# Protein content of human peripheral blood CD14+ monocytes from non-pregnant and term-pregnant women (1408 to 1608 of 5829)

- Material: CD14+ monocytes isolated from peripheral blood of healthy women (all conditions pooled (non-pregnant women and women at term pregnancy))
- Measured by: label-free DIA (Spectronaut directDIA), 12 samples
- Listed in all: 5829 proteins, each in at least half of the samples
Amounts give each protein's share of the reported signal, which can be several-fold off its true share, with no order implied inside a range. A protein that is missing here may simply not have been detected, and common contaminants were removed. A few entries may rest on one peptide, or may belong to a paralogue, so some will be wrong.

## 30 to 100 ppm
A0A096LPI6 (Utp12 domain-containing protein); ABCD3 (ATP-binding cassette sub-family D member 3); ABCF1 (ATP-binding cassette sub-family F member 1); ACAD9 (Complex I assembly factor ACAD9, mitochondrial); ACTL6A (Actin-like protein 6A); ADSL (Adenylosuccinate lyase); AIMP2 (Aminoacyl tRNA synthase complex-interacting multifunctional protein 2); ALAD (Delta-aminolevulinic acid dehydratase); AMPD2 (AMP deaminase 2); ANKRD44 (Serine/threonine-protein phosphatase 6 regulatory ankyrin repeat subunit B); AP2S1 (AP-2 complex subunit sigma); APIP (Methylthioribulose-1-phosphate dehydratase); ARF6 (ADP-ribosylation factor 6); ARHGEF7 (Rho guanine nucleotide exchange factor 7); ASAP1 (Arf-GAP with SH3 domain, ANK repeat and PH domain-containing protein 1); ASL (Argininosuccinate lyase); ASRGL1 (Isoaspartyl peptidase/L-asparaginase); ATAD5 (ATPase family AAA domain-containing protein 5); ATP13A1 (Endoplasmic reticulum transmembrane helix translocase); ATP5MJ (ATP synthase F(0) complex subunit j, mitochondrial); ATP6V0A2 (V-type proton ATPase 116 kDa subunit a 2); BACC1 (BPTF-associated chromatin complex component 1); BCAT2 (Branched-chain-amino-acid aminotransferase, mitochondrial).
BROX (BRO1 domain-containing protein BROX); CCDC88A (Girdin); CCDC93 (Coiled-coil domain-containing protein 93); CD33 (Myeloid cell surface antigen CD33); CD93 (Complement component C1q receptor); CDV3 (Protein CDV3 homolog); CERT1 (Ceramide transfer protein); CHORDC1 (Cysteine and histidine-rich domain-containing protein 1); CLIC4 (Chloride intracellular channel protein 4); CLINT1 (Clathrin interactor 1); COPZ1 (Coatomer subunit zeta-1); COX6B1 (Cytochrome c oxidase subunit 6B1); COX7A2 (Cytochrome c oxidase subunit 7A2, mitochondrial); CRAT (Carnitine O-acetyltransferase); CRYBG1 (Beta/gamma crystallin domain-containing protein 1); CSNK2A2 (Casein kinase II subunit alpha'); CUL1 (Cullin-1); CUL4A (Cullin-4A); CYB5R1 (NADH-cytochrome b5 reductase 1); CYBC1 (Cytochrome b-245 chaperone 1); DIAPH2 (Diaphanous homolog 2 (Drosophila), isoform CRA_c); DLAT (Dihydrolipoyllysine-residue acetyltransferase component of pyruvate dehydrogenase complex, mitochondrial); DLST (Dihydrolipoyllysine-residue succinyltransferase component of 2-oxoglutarate dehydrogenase complex, mitochondrial).
DNPEP (Aspartyl aminopeptidase); DOCK10 (Dedicator of cytokinesis protein 10); DOK2 (Docking protein 2); DTYMK (Thymidylate kinase); DYNLL1 (Dynein light chain 1, cytoplasmic); EDF1 (Endothelial differentiation-related factor 1); EEFSEC (Selenocysteine-specific elongation factor); EIF1 (Eukaryotic translation initiation factor 1); EIF2A (Eukaryotic translation initiation factor 2A); EIF2B1 (Translation initiation factor eIF2B subunit alpha); EIF5B (Eukaryotic translation initiation factor 5B); EML4 (Echinoderm microtubule-associated protein-like 4); EPHX1 (Epoxide hydrolase 1); EPS15 (Epidermal growth factor receptor substrate 15); EPS15L1 (Epidermal growth factor receptor substrate 15-like 1); F11R (Junctional adhesion molecule A); FARSB (Phenylalanine--tRNA ligase beta subunit); FCGR1A (High affinity immunoglobulin gamma Fc receptor I); GAK (Cyclin-G-associated kinase); GAPVD1 (GTPase-activating protein and VPS9 domain-containing protein 1); GAR1 (H/ACA ribonucleoprotein complex subunit 1); GLTP (Glycolipid transfer protein); GLYR1 (Cytokine-like nuclear factor N-PAC).
GMPR2 (GMP reductase 2); GNAQ (Guanine nucleotide-binding protein G(q) subunit alpha); GNAS (Guanine nucleotide-binding protein G(s) subunit alpha isoforms short); GNB2 (Guanine nucleotide-binding protein G(I)/G(S)/G(T) subunit beta-2); GOLIM4 (Golgi integral membrane protein 4); GRIPAP1 (GRIP1-associated protein 1); HDLBP (Vigilin); HGS (Hepatocyte growth factor-regulated tyrosine kinase substrate); HLA-DPA1 (HLA class II histocompatibility antigen, DP alpha 1 chain); HLA-DPB1 (HLA class II histocompatibility antigen, DP beta 1 chain); HNRNPDL (Heterogeneous nuclear ribonucleoprotein D-like); HNRNPH2 (Heterogeneous nuclear ribonucleoprotein H2); HOOK3 (Protein Hook homolog 3); HS1BP3 (HCLS1-binding protein 3); HTT (Huntingtin); IKBKB (Inhibitor of nuclear factor kappa-B kinase subunit beta); IRF5 (Interferon regulatory factor 5); ITGA5 (Integrin alpha-5); LCN2 (Neutrophil gelatinase-associated lipocalin); LETM1 (Mitochondrial proton/calcium exchanger protein); LGALS9 (Galectin-9); LILRA6 (Leukocyte immunoglobulin-like receptor subfamily A member 6); LILRB1 (Leukocyte immunoglobulin-like receptor subfamily B member 1).
LPCAT3 (Lysophospholipid acyltransferase 5); LSM6 (U6 snRNA-associated Sm-like protein LSm6); LUC7L2 (Putative RNA-binding protein Luc7-like 2); LYPLA1 (Acyl-protein thioesterase 1); MAP2K3 (Dual specificity mitogen-activated protein kinase kinase 3); MCM4 (DNA replication licensing factor MCM4); MCM5 (DNA replication licensing factor MCM5); MCM6 (DNA replication licensing factor MCM6); MCM7 (DNA replication licensing factor MCM7); MCMBP (Mini-chromosome maintenance complex-binding protein); MPDU1 (Mannose-P-dolichol utilization defect 1 protein); MYG1 (MYG1 exonuclease); NAP1L4 (Nucleosome assembly protein 1-like 4); NDUFA5 (NADH dehydrogenase [ubiquinone] 1 alpha subcomplex subunit 5); NDUFV2 (NADH dehydrogenase [ubiquinone] flavoprotein 2, mitochondrial); NIPSNAP2 (Protein NipSnap homolog 2); NME3 (Nucleoside diphosphate kinase 3); NMT1 (Glycylpeptide N-tetradecanoyltransferase 1); NRAS (GTPase NRas); NSFL1C (NSFL1 cofactor p47); NSUN2 (RNA cytosine C(5)-methyltransferase NSUN2); NUDT16 (U8 snoRNA-decapping enzyme); NUP155 (Nuclear pore complex protein Nup155).
NUP205 (Nuclear pore complex protein Nup205); NXF1 (Nuclear RNA export factor 1); OPA1 (Dynamin-like 120 kDa protein, form S1); OXSR1 (Serine/threonine-protein kinase OSR1); PHPT1 (14 kDa phosphohistidine phosphatase); PIK3CD (Phosphatidylinositol 4,5-bisphosphate 3-kinase catalytic subunit delta isoform); PIK3R1 (Phosphatidylinositol 3-kinase regulatory subunit alpha); PLAC8 (Placenta-specific gene 8 protein); PLBD2 (Putative phospholipase B-like 2); PLSCR1 (Phospholipid scramblase 1); POLR2A (DNA-directed RNA polymerase II subunit RPB1); PPCS (Phosphopantothenate--cysteine ligase); PPIP5K2 (Inositol hexakisphosphate and diphosphoinositol-pentakisphosphate kinase 2); PPM1A (Protein phosphatase 1A); PPP1CA (Serine/threonine-protein phosphatase PP1-alpha catalytic subunit); PPP1R9B (Neurabin-2); PPP4C (Serine/threonine-protein phosphatase 4 catalytic subunit); PPP6C (Serine/threonine-protein phosphatase 6 catalytic subunit); PRMT5 (Protein arginine N-methyltransferase 5); PRPF6 (Pre-mRNA-processing factor 6); PTPN11 (Tyrosine-protein phosphatase non-receptor type 11); PXN (Paxillin); QKI (KH domain-containing RNA-binding protein QKI).
QNG1 (Queuosine 5'-phosphate N-glycosylase/hydrolase); RAB11FIP1 (Rab11 family-interacting protein 1); RAB31 (Ras-related protein Rab-31); RAB8B (Ras-related protein Rab-8B); RAD21 (Double-strand-break repair protein rad21 homolog); RAP1GDS1 (Rap1 GTPase-GDP dissociation stimulator 1); RASGRP2 (RAS guanyl-releasing protein 2); RCC1 (Regulator of chromosome condensation); RELA (Transcription factor p65); RPL27 (Large ribosomal subunit protein eL27); RPL27A (Large ribosomal subunit protein uL15); RPL36 (Large ribosomal subunit protein eL36); RPS11 (Small ribosomal subunit protein uS17); RPS5 (Small ribosomal subunit protein uS7); RPS6KA1 (Ribosomal protein S6 kinase alpha-1); RRAGC (Ras-related GTP-binding protein C); SCARB2 (Lysosome membrane protein 2); SCFD2 (Sec1 family domain-containing protein 2); SDCBP (Syntenin-1); SF3A2 (Splicing factor 3A subunit 2); SLC16A3 (Monocarboxylate transporter 4); SLC25A1 (Tricarboxylate transport protein, mitochondrial); SMC4 (Structural maintenance of chromosomes protein 4).
SNAP23 (Synaptosomal-associated protein 23); SNX17 (Sorting nexin-17); SORT1 (Sortilin); SPCS3 (Signal peptidase complex subunit 3); SPTLC2 (Serine palmitoyltransferase 2); SRPRB (Signal recognition particle receptor subunit beta); STAU1 (Double-stranded RNA-binding protein Staufen homolog 1); SULT1A3/SULT1A4 (Sulfotransferase 1A3); SUPT6H (Transcription elongation factor SPT6); TARDBP (TAR DNA-binding protein 43); TBCB (Tubulin-folding cofactor B); TBL1XR1 (F-box-like/WD repeat-containing protein TBL1XR1); TCEA1 (Transcription elongation factor A protein 1); TGFB1 (Transforming growth factor beta-1 proprotein); THYN1 (Thymocyte nuclear protein 1); TM9SF4 (Transmembrane 9 superfamily member 4); TMCO1 (Calcium load-activated calcium channel); TMED7 (Transmembrane emp24 domain-containing protein 7); TMEM109 (Voltage-gated monoatomic cation channel TMEM109); TMEM205 (Transmembrane protein 205); TNFAIP8L2 (Tumor necrosis factor alpha-induced protein 8-like protein 2); TNS3 (Tensin-3); TOM1 (Target of Myb1 membrane trafficking protein).
TPMT (Thiopurine S-methyltransferase); TSNAX (Translin-associated protein X); TST (Thiosulfate sulfurtransferase); TUBB8 (Tubulin beta-8 chain); TXNRD2 (Thioredoxin reductase 2, mitochondrial); UFC1 (Ubiquitin-fold modifier-conjugating enzyme 1); USP24 (Ubiquitin carboxyl-terminal hydrolase 24); USP39 (Ubiquitin carboxyl-terminal hydrolase 39); VPS11 (Vacuolar protein sorting-associated protein 11 homolog); VPS35L (VPS35 endosomal protein-sorting factor-like); VRK1 (Serine/threonine-protein kinase VRK1); VSIR (V-type immunoglobulin domain-containing suppressor of T-cell activation); WASHC4 (WASH complex subunit 4); WDFY1 (WD repeat and FYVE domain-containing protein 1); WDR5 (WD repeat-containing protein 5); WDR82 (WD repeat-containing protein 82); ZZEF1 (Zinc finger ZZ-type and EF-hand domain-containing protein 1).